Title: Proteins co-purifying with phosphomimetic HA-GABARAP-L2 S87/88D from human HEK293T cells, compared with an HA-only control

TBK1 phosphorylates the autophagy modifier GABARAP-L2 at serines 87 and 88. Replacing both residues with aspartate (S87/88D) mimics this phosphorylation, which hinders binding to the ATG4 protease and removal of the protein from autophagosome membranes. HEK293T cells were transfected with HA-tagged S87/88D GABARAP-L2 or an HA-only control plasmid, and anti-HA immunoprecipitates were analysed by label-free mass spectrometry.

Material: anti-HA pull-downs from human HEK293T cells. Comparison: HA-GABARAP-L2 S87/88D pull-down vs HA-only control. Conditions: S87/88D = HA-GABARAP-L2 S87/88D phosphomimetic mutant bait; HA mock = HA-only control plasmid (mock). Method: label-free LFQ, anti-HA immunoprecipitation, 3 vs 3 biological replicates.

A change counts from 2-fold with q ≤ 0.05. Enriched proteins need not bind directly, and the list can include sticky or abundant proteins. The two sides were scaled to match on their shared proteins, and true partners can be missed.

Of 544 proteins compared, 35 were enriched.

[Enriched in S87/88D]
gene,name,fold change,same direction in,q
ATG7,Ubiquitin-like modifier-activating enzyme ATG7,160×,3/3,0.0002
MAP1B,Microtubule-associated protein 1B,17×,3/3,0.04

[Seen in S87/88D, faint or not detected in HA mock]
gene name,description,replicates detected
NEK9,Serine/threonine-protein kinase Nek9,3/3
TP53BP1,TP53-binding protein 1,3/3
IPO5,Importin-5,3/3
RABGAP1,Rab GTPase-activating protein 1,3/3
PCM1,Pericentriolar material 1 protein,3/3
NEDD4,E3 ubiquitin-protein ligase NEDD4,3/3
CEP131,Centrosomal protein of 131 kDa,3/3
MIB1,E3 ubiquitin-protein ligase MIB1,3/3
TBC1D5,TBC1 domain family member 5,3/3
KIF7,Kinesin-like protein KIF7,3/3
NBR1,Next to BRCA1 gene 1 protein,3/3
KBTBD6,Kelch repeat and BTB domain-containing protein 6,3/3
KEAP1,Kelch-like ECH-associated protein 1,3/3
RAB11FIP5,Rab11 family-interacting protein 5,3/3
CCPG1,Cell cycle progression protein 1,3/3
WDR62,WD repeat-containing protein 62,3/3
RB1CC1,RB1-inducible coiled-coil protein 1,3/3
RUFY1,RUN and FYVE domain-containing protein 1,3/3
TBK1,Serine/threonine-protein kinase TBK1,3/3
TTBK2,Tau-tubulin kinase 2,3/3
RABGAP1L,Rab GTPase-activating protein 1-like,3/3
UFC1,Ubiquitin-fold modifier-conjugating enzyme 1,3/3
WDR11,WD repeat-containing protein 11,3/3
TBC1D2B,TBC1 domain family member 2B,3/3
PIBF1,Progesterone-induced-blocking factor 1,3/3
NAT10,RNA cytidine acetyltransferase,3/3
EPG5,Ectopic P granules protein 5 homolog,3/3
BLM,RecQ-like DNA helicase BLM,3/3
PRKCI,Protein kinase C iota type,3/3
AZI2,5-azacytidine-induced protein 2,3/3
USP28,Ubiquitin carboxyl-terminal hydrolase 28,3/3
MAP1A,Microtubule-associated protein 1A,3/3
TBC1D31,TBC1 domain family member 31,3/3

ATG7 is the most enriched protein, which suggests the phosphomimetic mutant still engages the ATG8 activation machinery. Known LIR-containing partners such as NBR1, KEAP1, TBC1D5, KBTBD6, NEK9, PCM1 and CEP131 are enriched as well. The microtubule-associated protein MAP1B, a known ATG8-family binder, also appears.